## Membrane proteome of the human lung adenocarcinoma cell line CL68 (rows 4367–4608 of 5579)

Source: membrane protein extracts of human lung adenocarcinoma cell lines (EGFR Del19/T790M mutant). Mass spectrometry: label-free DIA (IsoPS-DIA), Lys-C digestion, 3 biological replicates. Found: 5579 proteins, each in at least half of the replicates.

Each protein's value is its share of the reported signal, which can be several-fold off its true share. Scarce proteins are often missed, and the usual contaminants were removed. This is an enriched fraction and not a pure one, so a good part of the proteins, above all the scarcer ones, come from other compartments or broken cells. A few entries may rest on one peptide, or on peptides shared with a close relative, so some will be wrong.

• SUPT6H Transcription elongation factor SPT6	7.5 ppm, annotated in: nucleus
• PWP2 Periodic tryptophan protein 2 homolog	7.5 ppm, annotated in: nucleus and nucleolus
• AK3 GTP:AMP phosphotransferase AK3, mitochondrial	7.5 ppm, annotated in: mitochondrion
• LTBP1 Latent-transforming growth factor beta-binding protein 1	7.5 ppm, annotated in: secreted and extracellular space
• SMC5 Structural maintenance of chromosomes protein 5	7.5 ppm, annotated in: nucleus and chromosome
• TBC1D23 TBC1 domain family member 23	7.5 ppm, annotated in: Golgi and cytoplasmic vesicle
• AQR RNA helicase aquarius	7.5 ppm, annotated in: nucleus and nucleoplasm
• SIPA1L1 Signal-induced proliferation-associated 1-like protein 1	7.5 ppm, annotated in: cytoplasm and cytoskeleton
• DOCK6 Dedicator of cytokinesis protein 6	7.5 ppm, annotated in: cytoplasm and perinuclear region
• PIGB GPI alpha-1,2-mannosyltransferase 3	7.5 ppm, annotated in: endoplasmic reticulum
• EPS8L2 Epidermal growth factor receptor kinase substrate 8-like protein 2	7.5 ppm, annotated in: cytoplasm and cell projection
• ZC3H15 Zinc finger CCCH domain-containing protein 15	7.5 ppm, annotated in: cytoplasm and nucleus
• TLR6 Toll-like receptor 6	7.5 ppm, annotated in: cell membrane and cytoplasmic vesicle
• PTCD1 Pentatricopeptide repeat-containing protein 1, mitochondrial	7.5 ppm, annotated in: mitochondrion
• GEMIN5 Gem-associated protein 5	7.5 ppm, annotated in: nucleus and nucleoplasm
• DHX37 Probable ATP-dependent RNA helicase DHX37	7.5 ppm, annotated in: nucleus and nucleolus
• MAP2K2 Dual specificity mitogen-activated protein kinase kinase 2	7.4 ppm, annotated in: cytoplasm and membrane
• KIF7 Kinesin-like protein KIF7	7.4 ppm, annotated in: cell projection and cilium
• UBQLN1 Ubiquilin-1	7.4 ppm, annotated in: cytoplasm and nucleus
• PNPLA6 Patatin-like phospholipase domain-containing protein 6	7.4 ppm, annotated in: endoplasmic reticulum
• PCYOX1L Prenylcysteine oxidase 1-like	7.4 ppm, annotated in: secreted
• RHBDF2 Inactive rhomboid protein 2	7.4 ppm, annotated in: endoplasmic reticulum and cell membrane
• PPP1R10 Serine/threonine-protein phosphatase 1 regulatory subunit 10	7.4 ppm, annotated in: nucleus and chromosome
• ZNFX1 NFX1-type zinc finger-containing protein 1	7.4 ppm, annotated in: mitochondrion and cytoplasm
• CASP8 Caspase-8	7.4 ppm, annotated in: cytoplasm and nucleus
• LMF1 Lipase maturation factor 1	7.4 ppm, annotated in: endoplasmic reticulum
• GCNT4 Beta-1,3-galactosyl-O-glycosyl-glycoprotein beta-1,6-N-acetylglucosaminyltransferase 4	7.4 ppm, annotated in: Golgi
• CNNM1 Metal transporter CNNM1	7.4 ppm, annotated in: cell membrane
• MRPS28 Small ribosomal subunit protein bS1m	7.4 ppm, annotated in: mitochondrion
• VPS13B Intermembrane lipid transfer protein VPS13B	7.4 ppm, annotated in: recycling endosome membrane and cytoplasmic vesicle
• ECI2 Enoyl-CoA delta isomerase 2	7.4 ppm, annotated in: mitochondrion and peroxisome
• MTPN Myotrophin	7.3 ppm, annotated in: cytoplasm and nucleus
• MRM3 rRNA methyltransferase 3, mitochondrial	7.3 ppm, annotated in: mitochondrion
• DMAC2 Distal membrane-arm assembly complex protein 2	7.3 ppm, annotated in: mitochondrion
• SEMA3C Semaphorin-3C	7.3 ppm, annotated in: secreted
• DHX57 Putative ATP-dependent RNA helicase DHX57	7.3 ppm
• PREP Prolyl endopeptidase	7.3 ppm, annotated in: cytoplasm
• NIP7 60S ribosome subunit biogenesis protein NIP7 homolog	7.3 ppm, annotated in: nucleus and nucleolus
• EPS15L1 Epidermal growth factor receptor substrate 15-like 1	7.3 ppm, annotated in: cell membrane and nucleus
• LRP4 Low-density lipoprotein receptor-related protein 4	7.3 ppm, annotated in: cell membrane
• CAB39 Calcium-binding protein 39	7.3 ppm, annotated in: cytoplasm
• NANS N-acetylneuraminate-9-phosphate synthase	7.3 ppm
• WASF2 Actin-binding protein WASF2	7.3 ppm, annotated in: cytoplasm and cytoskeleton
• PPP5C Serine/threonine-protein phosphatase 5	7.3 ppm, annotated in: nucleus and cytoplasm
• IFT122 Intraflagellar transport protein 122 homolog	7.3 ppm, annotated in: cell projection and cilium
• RPL36AL Ribosomal protein eL42-like	7.3 ppm, annotated in: cytoplasm
• RDH13 Retinol dehydrogenase 13	7.3 ppm, annotated in: mitochondrion
• CLEC9A C-type lectin domain family 9 member A	7.3 ppm, annotated in: membrane
• NELFCD Negative elongation factor C/D	7.3 ppm, annotated in: nucleus
• RASA3 Ras GTPase-activating protein 3	7.2 ppm, annotated in: cell membrane
• REXO4 RNA exonuclease 4	7.2 ppm, annotated in: nucleus and nucleolus
• DKK3 Dickkopf-related protein 3	7.2 ppm, annotated in: secreted
• GOT1 Aspartate aminotransferase, cytoplasmic	7.2 ppm, annotated in: cytoplasm
• DNAJC21 DnaJ homolog subfamily C member 21	7.2 ppm, annotated in: cytoplasm and nucleus
• SFSWAP Splicing factor, suppressor of white-apricot homolog	7.2 ppm, annotated in: nucleus
• TMTC4 Protein O-mannosyl-transferase TMTC4	7.2 ppm, annotated in: membrane and endoplasmic reticulum
• DYRK1A Dual specificity tyrosine-phosphorylation-regulated kinase 1A	7.2 ppm, annotated in: nucleus
• PDPK1 3-phosphoinositide-dependent protein kinase 1	7.1 ppm, annotated in: cytoplasm and nucleus
• CXorf38 Uncharacterized protein CXorf38	7.1 ppm
• PFKFB2 6-phosphofructo-2-kinase/fructose-2,6-bisphosphatase 2	7.1 ppm
• EPN1 Epsin-1	7.1 ppm, annotated in: cytoplasm and cell membrane
• EIF1B/EIF1 Eukaryotic translation initiation factor 1b	7.1 ppm
• STXBP6 Syntaxin-binding protein 6	7.1 ppm, annotated in: cytoplasm and membrane
• TAF6 Transcription initiation factor TFIID subunit 6	7.1 ppm, annotated in: nucleus
• UBFD1 Ubiquitin domain-containing protein UBFD1	7.1 ppm
• ADO 2-aminoethanethiol dioxygenase	7.1 ppm
• FOXK1 Forkhead box protein K1	7.1 ppm, annotated in: nucleus and cytoplasm
• POLR3F DNA-directed RNA polymerase III subunit RPC6	7.1 ppm, annotated in: nucleus
• FBXO11 F-box only protein 11	7.1 ppm, annotated in: nucleus and chromosome
• PSD3 PH and SEC7 domain-containing protein 3	7.1 ppm, annotated in: cell membrane and cell projection
• ASCC1 Activating signal cointegrator 1 complex subunit 1	7.1 ppm, annotated in: nucleus
• BPIFB1 BPI fold-containing family B member 1	7.1 ppm, annotated in: secreted
• TAF15 TATA-binding protein-associated factor 2N	7.1 ppm, annotated in: nucleus and cytoplasm
• SIX1/SIX2 Homeobox protein SIX1	7.1 ppm, annotated in: nucleus and cytoplasm
• JAK2 Tyrosine-protein kinase JAK2	7.1 ppm, annotated in: endomembrane system and cytoplasm
• ANKRD27 Ankyrin repeat domain-containing protein 27	7.1 ppm, annotated in: early endosome and late endosome
• SUMO1 Small ubiquitin-related modifier 1	7.1 ppm, annotated in: nucleus and cytoplasm
• NUP58 Nucleoporin p58/p45	7.1 ppm, annotated in: nucleus and nuclear pore complex
• FBXL20 F-box/LRR-repeat protein 20	7.1 ppm, annotated in: cytoplasm
• NES Nestin	7 ppm
• ABLIM1 Actin-binding LIM protein 1	7 ppm, annotated in: cytoplasm and cytoskeleton
• MBOAT2 Membrane-bound glycerophospholipid O-acyltransferase 2	7 ppm, annotated in: endoplasmic reticulum
• LIG3 DNA ligase 3	7 ppm, annotated in: mitochondrion and nucleus
• GRN Progranulin	7 ppm, annotated in: secreted and lysosome
• NUTF2 Nuclear transport factor 2	7 ppm, annotated in: cytoplasm and cytosol
• GRB7 Growth factor receptor-bound protein 7	7 ppm, annotated in: cytoplasm and cell junction
• SPPL2B Signal peptide peptidase-like 2B	7 ppm, annotated in: cell membrane and Golgi
• RBM15 RNA-binding protein 15	7 ppm, annotated in: nucleus and nucleoplasm
• CPSF2 Cleavage and polyadenylation specificity factor subunit 2	7 ppm, annotated in: nucleus
• ADGRL2 Adhesion G protein-coupled receptor L2	7 ppm, annotated in: postsynaptic cell membrane
• ACO1 Cytoplasmic aconitate hydratase	7 ppm, annotated in: cytoplasm and cytosol
• CETN2 Centrin-2	7 ppm, annotated in: cytoplasm and cytoskeleton
• ECHDC3 Enoyl-CoA hydratase domain-containing protein 3, mitochondrial	7 ppm, annotated in: mitochondrion
• SNAP47 Synaptosomal-associated protein 47	7 ppm, annotated in: endomembrane system and cytoplasm
• CHST10 Carbohydrate sulfotransferase 10	7 ppm, annotated in: Golgi
• TMEM184B Transmembrane protein 184B	6.9 ppm, annotated in: membrane
• TMEM185A Transmembrane protein 185A	6.9 ppm, annotated in: cell projection and dendrite
• SIN3B Paired amphipathic helix protein Sin3b	6.9 ppm, annotated in: nucleus
• ZDHHC18 Palmitoyltransferase ZDHHC18	6.9 ppm, annotated in: Golgi
• APOL3 Apolipoprotein L3	6.9 ppm, annotated in: cytoplasm
• USP29 Ubiquitin carboxyl-terminal hydrolase 29	6.9 ppm, annotated in: cytoplasm and perinuclear region
• RING1/RNF2 E3 ubiquitin-protein ligase RING1	6.9 ppm, annotated in: nucleus
• NCS1 Neuronal calcium sensor 1	6.9 ppm, annotated in: Golgi and postsynaptic density
• PGM2 Phosphopentomutase	6.9 ppm, annotated in: cytoplasm and cytosol
• ST6GALNAC4 Alpha-N-acetyl-neuraminyl-2,3-beta-galactosyl-1,3-N-acetyl-galactosaminide alpha-2,6-sialyltransferase	6.9 ppm, annotated in: Golgi
• CORO1A Coronin-1A	6.9 ppm, annotated in: cytoplasm and cytoskeleton
• CD2AP CD2-associated protein	6.9 ppm, annotated in: cytoplasm and cytoskeleton
• KIFAP3 Kinesin-associated protein 3	6.8 ppm
• SF1 Splicing factor 1	6.8 ppm, annotated in: nucleus
• CRTC2 CREB-regulated transcription coactivator 2	6.8 ppm, annotated in: cytoplasm and nucleus
• LACTB Serine beta-lactamase-like protein LACTB, mitochondrial	6.8 ppm, annotated in: mitochondrion
• AKAP8L A-kinase anchor protein 8-like	6.8 ppm, annotated in: nucleus and pml body
• ACAP2 Arf-GAP with coiled-coil, ANK repeat and PH domain-containing protein 2	6.8 ppm, annotated in: cell membrane and endosome membrane
• SMAD2 Mothers against decapentaplegic homolog 2	6.8 ppm, annotated in: cytoplasm and nucleus
• PBRM1 Protein polybromo-1	6.8 ppm, annotated in: nucleus
• SRP19 Signal recognition particle 19 kDa protein	6.8 ppm, annotated in: cytoplasm and nucleus
• DCAF1 DDB1- and CUL4-associated factor 1	6.8 ppm, annotated in: cytoplasm and nucleus
• RBM47 RNA-binding protein 47	6.8 ppm, annotated in: nucleus and cytoplasm
• RIPK4 Receptor-interacting serine/threonine-protein kinase 4	6.8 ppm, annotated in: cytoplasm and membrane
• SPART Spartin	6.8 ppm, annotated in: cytoplasm and midbody
• B4GALT2 Beta-1,4-galactosyltransferase 2	6.7 ppm, annotated in: Golgi
• WASHC5 WASH complex subunit 5	6.7 ppm, annotated in: cytoplasm and cytosol
• LRRC40 Leucine-rich repeat-containing protein 40	6.7 ppm
• TP53BP1 TP53-binding protein 1	6.7 ppm, annotated in: nucleus and chromosome
• DHX38 Pre-mRNA-splicing factor ATP-dependent RNA helicase PRP16	6.7 ppm, annotated in: nucleus
• RRP8 Ribosomal RNA-processing protein 8	6.7 ppm, annotated in: nucleus and nucleolus
• SDAD1 Protein SDA1 homolog	6.7 ppm, annotated in: nucleus and nucleolus
• SLC12A5 Solute carrier family 12 member 5	6.7 ppm, annotated in: cell membrane and cell projection
• PPP6C Serine/threonine-protein phosphatase 6 catalytic subunit	6.7 ppm, annotated in: mitochondrion and cytoplasm
• PUM2 Pumilio homolog 2	6.7 ppm, annotated in: cytoplasm and cytoplasmic granule
• COG7 Conserved oligomeric Golgi complex subunit 7	6.7 ppm, annotated in: Golgi
• ANAPC5 Anaphase-promoting complex subunit 5	6.7 ppm, annotated in: nucleus and cytoplasm
• RCN2 Reticulocalbin-2	6.7 ppm, annotated in: endoplasmic reticulum
• CHTF18 Chromosome transmission fidelity protein 18 homolog	6.7 ppm, annotated in: nucleus
• RUFY1 RUN and FYVE domain-containing protein 1	6.7 ppm, annotated in: early endosome membrane
• BST2 Bone marrow stromal antigen 2	6.7 ppm, annotated in: Golgi and cell membrane
• GMCL1 Germ cell-less protein-like 1	6.7 ppm, annotated in: nucleus
• HAGH Hydroxyacylglutathione hydrolase, mitochondrial	6.6 ppm, annotated in: mitochondrion and cytoplasm
• PPP2R5C Serine/threonine-protein phosphatase 2A 56 kDa regulatory subunit gamma isoform	6.6 ppm, annotated in: nucleus and chromosome
• CDC16 Cell division cycle protein 16 homolog	6.6 ppm, annotated in: cytoplasm and cytoskeleton
• USP54 Ubiquitin carboxyl-terminal hydrolase 54	6.6 ppm
• NBEAL1 Neurobeachin-like protein 1	6.6 ppm
• LARP4B La-related protein 4B	6.6 ppm, annotated in: cytoplasm and cytosol
• RAB11FIP1 Rab11 family-interacting protein 1	6.6 ppm, annotated in: recycling endosome and cytoplasmic vesicle
• GPS2 G protein pathway suppressor 2	6.6 ppm, annotated in: nucleus and mitochondrion
• AGAP1 Arf-GAP with GTPase, ANK repeat and PH domain-containing protein 1	6.6 ppm, annotated in: cytoplasm
• DAPK1 Death-associated protein kinase 1	6.6 ppm, annotated in: cytoplasm and cytoskeleton
• SEPTIN3 Neuronal-specific septin-3	6.6 ppm, annotated in: cytoplasm and cytoskeleton
• CACNA2D1 Voltage-dependent calcium channel subunit alpha-2/delta-1	6.6 ppm, annotated in: membrane and cell membrane
• BPIFB2 BPI fold-containing family B member 2	6.6 ppm, annotated in: secreted
• CHUK Inhibitor of nuclear factor kappa-B kinase subunit alpha	6.6 ppm, annotated in: cytoplasm and nucleus
• SIPA1L3 Signal-induced proliferation-associated 1-like protein 3	6.6 ppm, annotated in: apical cell membrane
• MEMO1 Protein MEMO1	6.6 ppm
• ZC3H13 Zinc finger CCCH domain-containing protein 13	6.5 ppm, annotated in: nucleus and nucleoplasm
• PSMD10 26S proteasome non-ATPase regulatory subunit 10	6.5 ppm, annotated in: cytoplasm and nucleus
• ORC3 Origin recognition complex subunit 3	6.5 ppm, annotated in: nucleus and chromosome
• INTS1 Integrator complex subunit 1	6.5 ppm, annotated in: nucleus
• SMARCAD1 SWI/SNF-related matrix-associated actin-dependent regulator of chromatin subfamily A containing DEAD/H box 1	6.5 ppm, annotated in: nucleus and chromosome
• IWS1 Protein IWS1 homolog	6.5 ppm, annotated in: nucleus
• SGCE Epsilon-sarcoglycan	6.5 ppm, annotated in: cell membrane and sarcolemma
• BEND3 BEN domain-containing protein 3	6.5 ppm, annotated in: nucleus and nucleolus
• BRD9 Bromodomain-containing protein 9	6.5 ppm, annotated in: nucleus
• RIPK1 Receptor-interacting serine/threonine-protein kinase 1	6.5 ppm, annotated in: cytoplasm and cell membrane
• CDK2 Cyclin-dependent kinase 2	6.5 ppm, annotated in: cytoplasm and cytoskeleton
• ADA Adenosine deaminase	6.5 ppm, annotated in: cell membrane and cell junction
• SPATA20 Spermatogenesis-associated protein 20	6.5 ppm, annotated in: secreted
• TMEM129 E3 ubiquitin-protein ligase TM129	6.5 ppm, annotated in: endoplasmic reticulum
• PLXNB3 Plexin-B3	6.5 ppm, annotated in: cell membrane
• MAD1L1 Mitotic spindle assembly checkpoint protein MAD1	6.5 ppm, annotated in: nucleus and chromosome
• TTC41P Putative tetratricopeptide repeat protein 41	6.5 ppm, annotated in: cytoplasm
• PLOD3 Multifunctional procollagen lysine hydroxylase and glycosyltransferase LH3	6.5 ppm, annotated in: rough endoplasmic reticulum and endoplasmic reticulum
• FAF1 FAS-associated factor 1	6.5 ppm, annotated in: nucleus
• NPEPL1 Probable aminopeptidase NPEPL1	6.5 ppm
• VCPIP1 Deubiquitinating protein VCPIP1	6.5 ppm, annotated in: nucleus and cytoplasm
• STX19 Syntaxin-19	6.5 ppm, annotated in: cell membrane and cytoplasm
• EFR3B Protein EFR3 homolog B	6.4 ppm, annotated in: cell membrane and cytoplasm
• INTS14 Integrator complex subunit 14	6.4 ppm, annotated in: nucleus
• FN3KRP Ketosamine-3-kinase	6.4 ppm
• TPD52L2 Tumor protein D54	6.4 ppm
• TRNT1 CCA tRNA nucleotidyltransferase 1, mitochondrial	6.4 ppm, annotated in: mitochondrion and cytoplasm
• AREG Amphiregulin	6.4 ppm, annotated in: membrane
• MINK1 Misshapen-like kinase 1	6.4 ppm, annotated in: cytoplasm and postsynaptic density
• NHLRC2 NHL repeat-containing protein 2	6.4 ppm, annotated in: cytoplasm and cytosol
• PPP1R7 Protein phosphatase 1 regulatory subunit 7	6.4 ppm, annotated in: nucleus
• IGFBP7 Insulin-like growth factor-binding protein 7	6.4 ppm, annotated in: secreted
• RCOR1 REST corepressor 1	6.4 ppm, annotated in: nucleus
• CAVIN1 Caveolae-associated protein 1	6.4 ppm, annotated in: membrane and caveola
• VPS33B Vacuolar protein sorting-associated protein 33B	6.4 ppm, annotated in: late endosome membrane and lysosome
• FHL1 Four and a half LIM domains protein 1	6.4 ppm, annotated in: cytoplasm and nucleus
• PTPRB Receptor-type tyrosine-protein phosphatase beta	6.4 ppm, annotated in: membrane
• BAG6 Large proline-rich protein BAG6	6.4 ppm, annotated in: cytoplasm and cytosol
• IL1RAPL2 X-linked interleukin-1 receptor accessory protein-like 2	6.4 ppm, annotated in: membrane
• NVL Nuclear valosin-containing protein-like	6.4 ppm, annotated in: nucleus and nucleoplasm
• DDX42 ATP-dependent RNA helicase DDX42	6.4 ppm, annotated in: cytoplasm and nucleus
• FARS2 Phenylalanine--tRNA ligase, mitochondrial	6.4 ppm, annotated in: mitochondrion
• SNX19 Sorting nexin-19	6.4 ppm, annotated in: early endosome membrane and cytoplasmic vesicle membrane
• SEMA4D Semaphorin-4D	6.4 ppm, annotated in: cell membrane
• NELFB Negative elongation factor B	6.4 ppm, annotated in: nucleus
• CADM4 Cell adhesion molecule 4	6.3 ppm, annotated in: membrane
• CD2BP2 CD2 antigen cytoplasmic tail-binding protein 2	6.3 ppm, annotated in: cytoplasm and nucleus
• ABCA3 Phospholipid-transporting ATPase ABCA3	6.3 ppm, annotated in: endosome and multivesicular body membrane
• ARHGAP29 Rho GTPase-activating protein 29	6.3 ppm
• PTGR3 Prostaglandin reductase 3	6.3 ppm, annotated in: peroxisome
• NUP88 Nuclear pore complex protein Nup88	6.3 ppm, annotated in: nucleus and nuclear pore complex
• MAPK3 Mitogen-activated protein kinase 3	6.3 ppm, annotated in: cytoplasm and nucleus
• PLEKHA6 Pleckstrin homology domain-containing family A member 6	6.3 ppm
• CPSF3 Cleavage and polyadenylation specificity factor subunit 3	6.3 ppm, annotated in: nucleus
• ABHD18/MGAT5B Protein ABHD18	6.3 ppm, annotated in: secreted
• POLD2 DNA polymerase delta subunit 2	6.3 ppm, annotated in: nucleus
• ACP6 Lysophosphatidic acid phosphatase type 6	6.3 ppm, annotated in: mitochondrion
• NQO1 NAD(P)H dehydrogenase [quinone] 1	6.3 ppm, annotated in: cytoplasm and cytosol
• SAR1B Small COPII coat GTPase SAR1B	6.3 ppm, annotated in: endoplasmic reticulum and Golgi
• WDR82 WD repeat-containing protein 82	6.3 ppm, annotated in: nucleus and chromosome
• VPS37A Vacuolar protein sorting-associated protein 37A	6.3 ppm, annotated in: late endosome membrane and nucleus
• PIK3C2A Phosphatidylinositol 4-phosphate 3-kinase C2 domain-containing subunit alpha	6.3 ppm, annotated in: cell membrane and cytoplasmic vesicle
• SCFD2 Sec1 family domain-containing protein 2	6.3 ppm
• SERAC1 Protein SERAC1	6.3 ppm, annotated in: mitochondrion and endoplasmic reticulum
• PEBP1 Phosphatidylethanolamine-binding protein 1	6.3 ppm, annotated in: cytoplasm
• SCAF1 Splicing factor, arginine/serine-rich 19	6.2 ppm, annotated in: nucleus
• PIP4K2A Phosphatidylinositol 5-phosphate 4-kinase type-2 alpha	6.2 ppm, annotated in: cell membrane and nucleus
• FLAD1 FAD synthase	6.2 ppm, annotated in: mitochondrion and cytoplasm
• WASHC4 WASH complex subunit 4	6.2 ppm, annotated in: early endosome
• PRKD3/PRKD1/PRKD2 Serine/threonine-protein kinase D3	6.2 ppm, annotated in: cytoplasm and membrane
• LIMCH1 LIM and calponin homology domains-containing protein 1	6.2 ppm, annotated in: cytoplasm and cytoskeleton
• TRIM56 E3 ubiquitin-protein ligase TRIM56	6.2 ppm, annotated in: cytoplasm
• FKBP5 Peptidyl-prolyl cis-trans isomerase FKBP5	6.2 ppm, annotated in: cytoplasm and nucleus
• PARN Poly(A)-specific ribonuclease PARN	6.2 ppm, annotated in: nucleus and cytoplasm
• NMD3 60S ribosomal export protein NMD3	6.2 ppm, annotated in: cytoplasm and nucleus
• EYA4/EYA1 Protein phosphatase EYA4	6.2 ppm, annotated in: cytoplasm and nucleus
• BICD1 Protein bicaudal D homolog 1	6.2 ppm, annotated in: Golgi
• PNO1 RNA-binding protein PNO1	6.2 ppm, annotated in: nucleus and nucleolus
• LAD1 Ladinin-1	6.2 ppm, annotated in: secreted and extracellular space
• KIF3B Kinesin-like protein KIF3B	6.2 ppm, annotated in: cytoplasm and cytoskeleton
• EPHA1 Ephrin type-A receptor 1	6.2 ppm, annotated in: cell membrane
• NXN Nucleoredoxin	6.1 ppm, annotated in: cytoplasm and cytosol
• LUC7L3 Luc7-like protein 3	6.1 ppm, annotated in: nucleus
• SLCO4C1 Solute carrier organic anion transporter family member 4C1	6.1 ppm, annotated in: basolateral cell membrane
• CAPN7 Calpain-7	6.1 ppm, annotated in: nucleus
• IFIT5 Interferon-induced protein with tetratricopeptide repeats 5	6.1 ppm, annotated in: cell projection and ruffle membrane
• RASAL2 Ras GTPase-activating protein nGAP	6.1 ppm
• TCTN3 Tectonic-3	6.1 ppm, annotated in: membrane
• CIAO2A Cytosolic iron-sulfur assembly component 2A	6.1 ppm, annotated in: cytoplasm